# Mytilus galloprovincialis MGAL_10B000957 RNA helicase [A0A8B6EXN2]

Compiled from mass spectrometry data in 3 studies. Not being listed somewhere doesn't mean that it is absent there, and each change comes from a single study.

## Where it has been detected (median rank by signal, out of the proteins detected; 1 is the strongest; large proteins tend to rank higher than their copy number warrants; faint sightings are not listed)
- gill; no. 160 of 3600 (1 study)
- hemocytes; no. 94 of 1100 (1 study)
- oocytes; no. 440 of 2700 (1 study)